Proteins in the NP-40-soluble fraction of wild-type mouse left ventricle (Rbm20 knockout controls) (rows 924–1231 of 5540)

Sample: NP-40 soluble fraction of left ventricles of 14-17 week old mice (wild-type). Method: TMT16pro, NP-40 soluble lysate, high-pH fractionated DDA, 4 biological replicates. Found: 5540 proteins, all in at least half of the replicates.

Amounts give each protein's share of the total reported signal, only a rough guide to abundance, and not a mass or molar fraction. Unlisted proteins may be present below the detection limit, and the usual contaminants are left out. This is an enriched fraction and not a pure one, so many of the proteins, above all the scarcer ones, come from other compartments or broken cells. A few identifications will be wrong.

rank	gene	protein name	amount (ppm)	known location
924	Cspg4	Chondroitin sulfate proteoglycan 4	170	cell membrane and apical cell membrane
925	Eif2s3x	Eukaryotic translation initiation factor 2 subunit 3, X-linked	170	cytoplasm and cytosol
926	Ssbp1	Single-stranded DNA-binding protein, mitochondrial	170	mitochondrion
927	Capn1	Calpain-1 catalytic subunit	170	cytoplasm and cell membrane
928	Pmpcb	Mitochondrial-processing peptidase subunit beta	170	mitochondrion
929	Dcn	Decorin	170	secreted and extracellular space
930	Col6a1	Collagen alpha-1(VI) chain	170	secreted and extracellular space
931	Ttc7b	Tetratricopeptide repeat protein 7B	170	cytoplasm and cytosol
932	Rpl36a	Large ribosomal subunit protein eL42	170	cytoplasm
933	Tars2	Threonine--tRNA ligase, mitochondrial	170	mitochondrion
934	Cab39	Calcium-binding protein 39	170	cytoplasm
935	Hook3	Protein Hook homolog 3	170	cytoplasm and cytoskeleton
936	Hnrnpl	Heterogeneous nuclear ribonucleoprotein L	170	nucleus and nucleoplasm
937	Clasp2	CLIP-associating protein 2	170	cytoplasm and cytoskeleton
938	Capg	Macrophage-capping protein	170	nucleus and cytoplasm
939	Blvra	Biliverdin reductase A	170	cytoplasm and cytosol
940	Edc4	Enhancer of mRNA-decapping protein 4	170	cytoplasm and p-body
941	Abcb8	Mitochondrial potassium channel ATP-binding subunit	170	mitochondrion
942	Rpl35	Large ribosomal subunit protein uL29	170	cytoplasm
943	Pfkfb2	6-phosphofructo-2-kinase/fructose-2,6-bisphosphatase 2	170	
944	Uba2	SUMO-activating enzyme subunit 2	170	cytoplasm and nucleus
945	Dnajc7	DnaJ homolog subfamily C member 7	170	cytoplasm and nucleus
946	Myh7	Myosin-7	170	cytoplasm and myofibril
947	Fth1	Ferritin heavy chain	170	cytoplasm and cytoplasmic vesicle
948	Rpl15	Large ribosomal subunit protein eL15	170	cytoplasm
949	Tpm3-rs7	Tropomyosin 3, related sequence 7	170	
950	C5	Complement C5	170	secreted and target cell membrane
951	Ube2o	(E3-independent) E2 ubiquitin-conjugating enzyme UBE2O	170	cytoplasm and nucleus
952	Pcbp1	Poly(rC)-binding protein 1	170	nucleus and cytoplasm
953	Usp10	Ubiquitin carboxyl-terminal hydrolase 10	170	cytoplasm and nucleus
954	Rps10	Small ribosomal subunit protein eS10	170	cytoplasm and nucleus
955	Hp1bp3	Heterochromatin protein 1-binding protein 3	170	nucleus and chromosome
956	Fahd1	Oxaloacetate tautomerase FAHD1, mitochondrial	160	mitochondrion and cytoplasm
957	Gripap1	GRIP1-associated protein 1	160	early endosome membrane and recycling endosome membrane
958	Nemf	Ribosome quality control complex subunit NEMF	160	cytoplasm and cytosol
959	Fbln2	Fibulin-2	160	secreted and extracellular space
960	Rtn4	Reticulon-4	160	endoplasmic reticulum and cell membrane
961	Jph2	Junctophilin-2	160	cell membrane and sarcoplasmic reticulum membrane
962	Phkb	Phosphorylase b kinase regulatory subunit beta	160	cell membrane
963	Gpt	Alanine aminotransferase 1	160	cytoplasm
964	Hnrnpa3	Heterogeneous nuclear ribonucleoprotein A3	160	nucleus
965	Plcg1	1-phosphatidylinositol 4,5-bisphosphate phosphodiesterase gamma-1	160	cell projection and lamellipodium
966	Appl1	DCC-interacting protein 13-alpha	160	early endosome membrane and nucleus
967	Eml2	Echinoderm microtubule-associated protein-like 2	160	cytoplasm and cytoskeleton
968	Shank3	SH3 and multiple ankyrin repeat domains protein 3	160	cytoplasm and synapse
969	Snx6	Sorting nexin-6	160	early endosome membrane and cytoplasmic vesicle
970	Strn3	Striatin-3	160	cytoplasm and membrane
971	Mrpl28	Large ribosomal subunit protein bL28m	160	mitochondrion
972	Gbp2	Guanylate-binding protein 2	160	cytoplasmic vesicle membrane and Golgi
973	Mrps5	Small ribosomal subunit protein uS5m	160	mitochondrion
974	Mat2a	S-adenosylmethionine synthase isoform type-2	160	
975	Myo1c	Unconventional myosin-Ic	160	cytoplasm and nucleus
976	Syne1	Nesprin-1	160	nucleus and cytoplasm
977	Inpp5a	Inositol polyphosphate-5-phosphatase A	160	cell membrane and cell projection
978	Nckap1	Nck-associated protein 1	160	cell membrane and cell projection
979	Dnaja1	DnaJ homolog subfamily A member 1	160	membrane and cytoplasm
980	Rpl18a	Large ribosomal subunit protein eL20	160	cytoplasm
981	Actn1	Alpha-actinin-1	160	cytoplasm and cytoskeleton
982	Nt5dc3	5'-nucleotidase domain-containing protein 3	160	
983	Copg1	Coatomer subunit gamma-1	160	cytoplasm and cytosol
984	Rab35	Ras-related protein Rab-35	160	cell membrane and membrane
985	Mrpl2	Large ribosomal subunit protein uL2m	160	mitochondrion
986	Fbp2	Fructose-1,6-bisphosphatase isozyme 2	160	cell junction and cytoplasm
987	Oxsr1	Serine/threonine-protein kinase OSR1	160	cytoplasm
988	Rab12	Ras-related protein Rab-12	160	recycling endosome membrane and lysosome
989	Tuba8	Tubulin alpha-8 chain	160	cytoplasm and cytoskeleton
990	Dcaf8	DDB1- and CUL4-associated factor 8	160	nucleus and cytoplasm
991	Larp4b	La-related protein 4B	160	cytoplasm and cytosol
992	Hmgb3	High mobility group protein B3	160	nucleus and chromosome
993	Ppp2cb	Serine/threonine-protein phosphatase 2A catalytic subunit beta isoform	160	cytoplasm and nucleus
994	Serpina1d	Alpha-1-antitrypsin 1-4	160	secreted
995	Tefm	Transcription elongation factor, mitochondrial	160	mitochondrion
996	Vps13a	Intermembrane lipid transfer protein VPS13A	160	mitochondrion and endoplasmic reticulum
997	Rmdn1	Regulator of microtubule dynamics protein 1	160	cytoplasm and cytoskeleton
998	Htatip2	Protein HTATIP2	160	cytoplasm
999	Arhgap1	Rho GTPase-activating protein 1	160	cytoplasm
1000	Itga7	Integrin alpha-7	160	membrane
1001	Mrps9	Small ribosomal subunit protein uS9m	160	mitochondrion
1002	Sod2	Superoxide dismutase [Mn], mitochondrial	160	mitochondrion
1003	Mfap4	Microfibril-associated glycoprotein 4	150	secreted and extracellular space
1004	Spart	Spartin	150	cytoplasm and midbody
1005	Cars1	Cysteine--tRNA ligase, cytoplasmic	150	cytoplasm
1006	Prkg1	cGMP-dependent protein kinase 1	150	cytoplasm
1007	Bsg	Basigin	150	cell membrane and photoreceptor inner segment
1008	Cmas	N-acylneuraminate cytidylyltransferase	150	nucleus
1009	Denr	Density-regulated protein	150	cytoplasm
1010	Hrg	Histidine-rich glycoprotein	150	secreted
1011	Cops3	COP9 signalosome complex subunit 3	150	cytoplasm and nucleus
1012	Hip1	Huntingtin-interacting protein 1	150	cytoplasm and nucleus
1013	Mrps15	Small ribosomal subunit protein uS15m	150	mitochondrion
1014	Aifm2	Ferroptosis suppressor protein 1	150	lipid droplet and cell membrane
1015	Thbs1	Thrombospondin-1	150	secreted and cell surface
1016	Phpt1	14 kDa phosphohistidine phosphatase	150	cytoplasm
1017	Inhca	Inhibitor of carbonic anhydrase	150	secreted
1018	Bzw1	eIF5-mimic protein 2	150	
1019	Gss	Glutathione synthetase	150	
1020	Acbd3	Golgi resident protein GCP60	150	Golgi and mitochondrion
1021	Trmu	Mitochondrial tRNA-specific 2-thiouridylase 1	150	mitochondrion
1022	Gvin1	Interferon-induced very large GTPase 1	150	cytoplasm and cytosol
1023	Suox	Sulfite oxidase, mitochondrial	150	mitochondrion
1024	Klc1	Kinesin light chain 1	150	cell projection and growth cone
1025	Hmgn1	Non-histone chromosomal protein HMG-14	150	nucleus and cytoplasm
1026	Mgll	Monoglyceride lipase	150	cytoplasm and cytosol
1027	Top2b	DNA topoisomerase 2-beta	150	nucleus and nucleolus
1028	Nub1	NEDD8 ultimate buster 1	150	nucleus
1029	Sacm1l	Phosphatidylinositol-3-phosphatase SAC1	150	endoplasmic reticulum and Golgi
1030	Gpx3	Glutathione peroxidase 3	150	secreted
1031	Ephx1	Epoxide hydrolase 1	150	microsome membrane and endoplasmic reticulum
1032	Ptbp1	Polypyrimidine tract-binding protein 1	150	nucleus
1033	Cav1	Caveolin-1	150	Golgi and cell membrane
1034	Larp1	La-related protein 1	150	cytoplasm and cytoplasmic granule
1035	Dip2c	Disco-interacting protein 2 homolog C	150	
1036	Srrt	Serrate RNA effector molecule homolog	150	nucleus and nucleoplasm
1037	Dstn	Destrin	150	
1038	Ppip5k2	Inositol hexakisphosphate and diphosphoinositol-pentakisphosphate kinase 2	150	cytoplasm and cytosol
1039	Rdh14	Retinol dehydrogenase 14	150	
1040	Wipi1	WD repeat domain phosphoinositide-interacting protein 1	150	Golgi and endosome
1041	Hagh	Hydroxyacylglutathione hydrolase, mitochondrial	150	mitochondrion and cytoplasm
1042	Eif3h	Eukaryotic translation initiation factor 3 subunit H	150	cytoplasm
1043	Hdhd2	Haloacid dehalogenase-like hydrolase domain-containing protein 2	150	
1044	Api5	Apoptosis inhibitor 5	150	nucleus and cytoplasm
1045	Stat5b	Signal transducer and activator of transcription 5B	150	cytoplasm and nucleus
1046	Fdxr	NADPH:adrenodoxin oxidoreductase, mitochondrial	150	mitochondrion
1047	Macrod1	ADP-ribose glycohydrolase MACROD1	150	nucleus
1048	Faf1	FAS-associated factor 1	150	nucleus
1049	Lactb2	Endoribonuclease LACTB2	150	mitochondrion
1050	Gnpat	Dihydroxyacetone phosphate acyltransferase	150	peroxisome
1051	Rasip1	Ras-interacting protein 1	150	cytoplasm and perinuclear region
1052	Oga	Protein O-GlcNAcase	150	cytoplasm and nucleus
1053	Ppm1k	Protein phosphatase Mn(2+)-dependent 1K	150	mitochondrion
1054	Rpl30	Large ribosomal subunit protein eL30	150	cytoplasm
1055	Rpl31	Large ribosomal subunit protein eL31	150	cytoplasm
1056	Mrc1	Macrophage mannose receptor 1	150	endosome membrane and cell membrane
1057	Rars2	Probable arginine--tRNA ligase, mitochondrial	150	mitochondrion
1058	Sars1	Serine--tRNA ligase, cytoplasmic	150	cytoplasm and nucleus
1059	Erap1	Endoplasmic reticulum aminopeptidase 1	150	endoplasmic reticulum
1060	Arhgef2	Rho guanine nucleotide exchange factor 2	150	cytoplasm and cytoskeleton
1061	Nomo1	BOS complex subunit NOMO1	150	endoplasmic reticulum
1062	Nap1l4	Nucleosome assembly protein 1-like 4	150	nucleus and cytoplasm
1063	Mtpap	Poly(A) RNA polymerase, mitochondrial	150	cytoplasm and mitochondrion
1064	Npepl1	Probable aminopeptidase NPEPL1	140	
1065	Ctps1	CTP synthase 1	140	cytoplasm and cytosol
1066	Trappc8	Trafficking protein particle complex 8	140	
1067	Rab5c	Ras-related protein Rab-5C	140	cell membrane and early endosome membrane
1068	Pspc1	Paraspeckle component 1	140	nucleus and nucleolus
1069	Ak3	GTP:AMP phosphotransferase AK3, mitochondrial	140	mitochondrion
1070	Mrpl45	Large ribosomal subunit protein mL45	140	mitochondrion
1071	Impa1	Inositol monophosphatase 1	140	cytoplasm
1072	Ndrg2	Protein NDRG2	140	cytoplasm and perinuclear region
1073	Fasn	Fatty acid synthase	140	cytoplasm and melanosome
1074	Mia3	Transport and Golgi organization protein 1 homolog	140	endoplasmic reticulum
1075	Hspa1b	Heat shock 70 kDa protein 1B	140	cytoplasm and cytoskeleton
1076	Sart3	Spliceosome associated factor 3, U4/U6 recycling protein	140	nucleus and nucleoplasm
1077	Tnpo1	Transportin-1	140	cytoplasm and nucleus
1078	Rpn1	Dolichyl-diphosphooligosaccharide--protein glycosyltransferase subunit 1	140	endoplasmic reticulum
1079	Psmb1	Proteasome subunit beta type-1	140	cytoplasm and nucleus
1080	Txnl1	Thioredoxin-like protein 1	140	cytoplasm and nucleus
1081	Slc8a1	Sodium/calcium exchanger 1	140	cell membrane
1082	Edf1	Endothelial differentiation-related factor 1	140	cytoplasm and nucleus
1083	Ddx6	Probable ATP-dependent RNA helicase DDX6	140	cytoplasm and p-body
1084	Atp6v1c1	V-type proton ATPase subunit C 1	140	cytoplasmic vesicle and secretory vesicle
1085	Nmt1	Glycylpeptide N-tetradecanoyltransferase 1	140	cytoplasm and cytosol
1086	Sord	Sorbitol dehydrogenase	140	mitochondrion and cell projection
1087	Ccdc141	Coiled-coil domain-containing protein 141	140	cytoplasm and cytoskeleton
1088	Spr	Sepiapterin reductase	140	cytoplasm
1089	Eif3e	Eukaryotic translation initiation factor 3 subunit E	140	cytoplasm and nucleus
1090	Ppp1r12c	Protein phosphatase 1 regulatory subunit 12C	140	cytoplasm and cytoskeleton
1091	Ruvbl2	RuvB-like 2	140	nucleus and nucleoplasm
1092	Smarcc2	SWI/SNF complex subunit SMARCC2	140	nucleus
1093	Phka1	Phosphorylase b kinase regulatory subunit alpha, skeletal muscle isoform	140	cell membrane
1094	Glrx3	Glutaredoxin-3	140	cytoplasm and cytosol
1095	Tamm41	Phosphatidate cytidylyltransferase, mitochondrial	140	mitochondrion
1096	Rab3gap2	Rab3 GTPase-activating protein non-catalytic subunit	140	cytoplasm and endoplasmic reticulum
1097	Supv3l1	ATP-dependent RNA helicase SUPV3L1, mitochondrial	140	nucleus and mitochondrion
1098	Mapkapk2	MAP kinase-activated protein kinase 2	140	cytoplasm and nucleus
1099	Adprhl1	Inactive ADP-ribosyltransferase ARH2	140	cytoplasm and myofibril
1100	Gnai2	Guanine nucleotide-binding protein G(i) subunit alpha-2	140	cytoplasm and cytoskeleton
1101	H2bc14	Histone H2B type 1-M	140	nucleus and chromosome
1102	Pgp	Glycerol-3-phosphate phosphatase	140	
1103	Lpin1	Phosphatidate phosphatase LPIN1	140	mitochondrion and cytoplasm
1104	Rufy1	RUN and FYVE domain-containing protein 1	140	early endosome membrane
1105	Ufl1	E3 UFM1-protein ligase 1	140	endoplasmic reticulum and cytoplasm
1106	Pdk4	[Pyruvate dehydrogenase (acetyl-transferring)] kinase isozyme 4, mitochondrial	140	mitochondrion
1107	Wfs1	Wolframin	140	endoplasmic reticulum and cytoplasmic vesicle
1108	Xpo7	Exportin-7	140	cytoplasm and nucleus
1109	Ndufa6	NADH dehydrogenase [ubiquinone] 1 alpha subcomplex subunit 6	140	mitochondrion
1110	Lamp1	Lysosome-associated membrane glycoprotein 1	140	lysosome and endosome membrane
1111	Bcat2	Branched-chain-amino-acid aminotransferase, mitochondrial	140	mitochondrion
1112	Adrm1	Proteasomal ubiquitin receptor ADRM1	140	cytoplasm and nucleus
1113	Top1	DNA topoisomerase 1	140	nucleus and nucleolus
1114	Txnrd3	Thioredoxin reductase 3	140	cytoplasm and nucleus
1115	Gstm1	Glutathione S-transferase Mu 1	140	cytoplasm
1116	Grpel1	GrpE protein homolog 1, mitochondrial	140	mitochondrion
1117	Ppp2r2a	Serine/threonine-protein phosphatase 2A 55 kDa regulatory subunit B alpha isoform	140	
1118	Hmgcl	Hydroxymethylglutaryl-CoA lyase, mitochondrial	140	mitochondrion and peroxisome
1119	Mrpl37	Large ribosomal subunit protein mL37	130	mitochondrion
1120	Ak2	Adenylate kinase 2, mitochondrial	130	mitochondrion
1121	Vldlr	Very low-density lipoprotein receptor	130	membrane and clathrin-coated pit
1122	Cdh5	Cadherin-5	130	cell junction and adherens junction
1123	Lims2	LIM and senescent cell antigen-like-containing domain protein 2	130	cell junction and focal adhesion
1124	Lrpap1	Alpha-2-macroglobulin receptor-associated protein	130	rough endoplasmic reticulum lumen and endoplasmic reticulum
1125	Rheb	GTP-binding protein Rheb	130	endomembrane system and lysosome
1126	Fabp5	Fatty acid-binding protein 5	130	cytoplasm and nucleus
1127	Ndufb10	NADH dehydrogenase [ubiquinone] 1 beta subcomplex subunit 10	130	mitochondrion
1128	Dhrs1	Dehydrogenase/reductase SDR family member 1	130	endoplasmic reticulum
1129	Sugt1	Protein SGT1 homolog	130	cytoplasm and nucleus
1130	Impa2	Inositol monophosphatase 2	130	cytoplasm
1131	Pacs1	Phosphofurin acidic cluster sorting protein 1	130	Golgi
1132	Usp15	Ubiquitin carboxyl-terminal hydrolase 15	130	cytoplasm and nucleus
1133	Ehhadh	Peroxisomal bifunctional enzyme	130	peroxisome
1134	Aldh1a1	Aldehyde dehydrogenase 1A1	130	cytoplasm and cytosol
1135	Cyc1	Cytochrome c1, heme protein, mitochondrial	130	mitochondrion
1136	Prkag1	5'-AMP-activated protein kinase subunit gamma-1	130	
1137	Gpld1	Phosphatidylinositol-glycan-specific phospholipase D	130	secreted
1138	Cryab	Alpha-crystallin B chain	130	cytoplasm and cytosol
1139	Map2k4	Dual specificity mitogen-activated protein kinase kinase 4	130	cytoplasm and nucleus
1140	Kif13a	Kinesin-like protein KIF13A	130	Golgi and cytoplasm
1141	Vps36	Vacuolar protein-sorting-associated protein 36	130	cytoplasm and endosome
1142	Sccpdh	Saccharopine dehydrogenase-like oxidoreductase	130	
1143	Csrp1	Cysteine and glycine-rich protein 1	130	nucleus
1144	Uaca	Uveal autoantigen with coiled-coil domains and ankyrin repeats	130	nucleus and cytoplasm
1145	Dpp3	Dipeptidyl peptidase 3	130	cytoplasm and cytosol
1146	Agpat3	1-acyl-sn-glycerol-3-phosphate acyltransferase gamma	130	endoplasmic reticulum and nucleus
1147	Srp68	Signal recognition particle subunit SRP68	130	cytoplasm and nucleus
1148	Rcc2	Protein RCC2	130	nucleus and nucleolus
1149	Pxdn	Peroxidasin homolog	130	secreted and extracellular space
1150	Fahd2a	Oxaloacetate tautomerase Fahd2a, mitochondrial	130	mitochondrion
1151	Flot1	Flotillin-1	130	cell membrane and endosome
1152	Picalm	Phosphatidylinositol-binding clathrin assembly protein	130	cell membrane and membrane
1153	Septin9	Septin-9	130	cytoplasm and cytoskeleton
1154	Dctn4	Dynactin subunit 4	130	cytoplasm and cytoskeleton
1155	Ubr3	E3 ubiquitin-protein ligase UBR3	130	membrane
1156	Nlrx1	NLR family member X1	130	mitochondrion
1157	Usp47	Ubiquitin carboxyl-terminal hydrolase 47	130	cytoplasm
1158	QNG1	Queuosine 5'-phosphate N-glycosylase/hydrolase	130	
1159	Rps23	Small ribosomal subunit protein uS12	130	cytoplasm and cytosol
1160	Birc6	Dual E2 ubiquitin-conjugating enzyme/E3 ubiquitin-protein ligase BIRC6	130	Golgi and endosome
1161	Naxd	ATP-dependent (S)-NAD(P)H-hydrate dehydratase	130	mitochondrion
1162	Pdap1	28 kDa heat- and acid-stable phosphoprotein	130	
1163	Dap3	Small ribosomal subunit protein mS29	130	mitochondrion
1164	Hspa2	Heat shock-related 70 kDa protein 2	130	cytoplasm and cytoskeleton
1165	Rpl19	Large ribosomal subunit protein eL19	130	cytoplasm
1166	Sacs	Sacsin	130	cytoplasm
1167	Nup93	Nuclear pore complex protein Nup93	130	nucleus and nuclear pore complex
1168	G3bp2	Ras GTPase-activating protein-binding protein 2	130	cytoplasm and stress granule
1169	Sf3b2	Splicing factor 3B subunit 2	130	nucleus
1170	Tjp2	Tight junction protein 2	130	cell junction and adherens junction
1171	Tcof1	Treacle protein	130	nucleus and nucleolus
1172	Kif2a	Kinesin-like protein KIF2A	130	cytoplasm and cytoskeleton
1173	Bckdk	Branched-chain alpha-ketoacid dehydrogenase kinase	130	mitochondrion
1174	Hcfc1	Host cell factor 1	130	nucleus and cytoplasm
1175	Apool	MICOS complex subunit Mic27	130	mitochondrion
1176	Mterf2	Transcription termination factor 2, mitochondrial	130	mitochondrion
1177	Cnot1	CCR4-NOT transcription complex subunit 1	130	cytoplasm and p-body
1178	Hmga1	High mobility group protein HMG-I/HMG-Y	130	nucleus and chromosome
1179	Dars2	Aspartate--tRNA ligase, mitochondrial	130	mitochondrion
1180	Gbp6	Guanylate-binding protein 6	130	cytoplasmic vesicle
1181	Marcks	Myristoylated alanine-rich C-kinase substrate	130	cell membrane and cytoplasm
1182	Gls	Glutaminase kidney isoform, mitochondrial	130	mitochondrion and cytoplasm
1183	Nipbl	Nipped-B-like protein	130	nucleus and chromosome
1184	Tnxb	Tenascin XB	130	
1185	Chchd3	MICOS complex subunit Mic19	130	mitochondrion and cytoplasm
1186	Ldhd	Probable D-lactate dehydrogenase, mitochondrial	130	mitochondrion
1187	Slc44a2	Choline transporter-like protein 2	130	cell membrane and mitochondrion
1188	Nhlrc2	NHL repeat-containing protein 2	130	cytoplasm and cytosol
1189	Mrpl24	Large ribosomal subunit protein uL24m	130	mitochondrion
1190	Otud6b	Deubiquitinase OTUD6B	130	
1191	Rpl32	Large ribosomal subunit protein eL32	130	cytoplasm
1192	Bcap29	B-cell receptor-associated protein 29	130	endoplasmic reticulum
1193	Rab21	Ras-related protein Rab-21	130	endoplasmic reticulum and Golgi
1194	Guf1	Translation factor Guf1, mitochondrial	130	mitochondrion
1195	Ptges2	Prostaglandin E synthase 2	130	Golgi and nucleus
1196	Carnmt1	Carnosine N-methyltransferase	130	cytoplasm and cytosol
1197	Pdia6	Protein disulfide-isomerase A6	130	endoplasmic reticulum and cell membrane
1198	Samhd1	Deoxynucleoside triphosphate triphosphohydrolase SAMHD1	130	nucleus and chromosome
1199	Vtn	Vitronectin	130	secreted and extracellular space
1200	Mtrfr	Mitochondrial translation release factor in rescue	130	mitochondrion
1201	Cse1l	Exportin-2	130	cytoplasm and nucleus
1202	Arpc1a	Actin-related protein 2/3 complex subunit 1A	130	cytoplasm and cytoskeleton
1203	Rab6a	Ras-related protein Rab-6A	130	Golgi and cytoplasmic vesicle
1204	Add1	Alpha-adducin	130	cytoplasm and cytoskeleton
1205	Ddx19a	ATP-dependent RNA helicase DDX19A	130	cytoplasm and nucleus
1206	Coq5	2-methoxy-6-polyprenyl-1,4-benzoquinol methylase, mitochondrial	130	mitochondrion
1207	Mrpl11	Large ribosomal subunit protein uL11m	130	mitochondrion
1208	Nln	Neurolysin, mitochondrial	130	mitochondrion and cytoplasm
1209	Mrps27	Small ribosomal subunit protein mS27	130	cytoplasm and mitochondrion
1210	Ipo5	Importin-5	120	cytoplasm and nucleus
1211	Bpgm	Bisphosphoglycerate mutase	120	
1212	Actr2	Actin-related protein 2	120	cytoplasm and cytoskeleton
1213	Rps6ka3	Ribosomal protein S6 kinase alpha-3	120	nucleus and cytoplasm
1214	Nars1	Asparagine--tRNA ligase, cytoplasmic	120	cytoplasm
1215	Ndufs7	NADH dehydrogenase [ubiquinone] iron-sulfur protein 7, mitochondrial	120	mitochondrion
1216	Ltbp4	Latent-transforming growth factor beta-binding protein 4	120	secreted and extracellular space
1217	H1-5	Histone H1.5	120	nucleus and chromosome
1218	Xirp2	Xin actin-binding repeat-containing protein 2	120	cell junction
1219	Eif5a	Eukaryotic translation initiation factor 5A-1	120	cytoplasm and nucleus
1220	Gk	Glycerol kinase	120	mitochondrion and nucleus
1221	Efemp1	EGF-containing fibulin-like extracellular matrix protein 1	120	secreted and extracellular space
1222	Strap	Serine-threonine kinase receptor-associated protein	120	cytoplasm and nucleus
1223	Rab1b	Ras-related protein Rab-1B	120	cytoplasm and membrane
1224	Esd	S-formylglutathione hydrolase	120	cytoplasm and cytoplasmic vesicle
1225	Nt5c3a	Cytosolic 5'-nucleotidase 3A	120	cytoplasm
1226	Gbp7	Guanylate-binding protein 7	120	cytoplasmic vesicle membrane
1227	Psmd5	26S proteasome non-ATPase regulatory subunit 5	120	
1228	Dhdh	Trans-1,2-dihydrobenzene-1,2-diol dehydrogenase	120	
1229	Pkn1	Serine/threonine-protein kinase N1	120	cytoplasm and nucleus
1230	Ndufa10	NADH dehydrogenase [ubiquinone] 1 alpha subcomplex subunit 10, mitochondrial	120	mitochondrion
1231	Papln	Papilin	120	secreted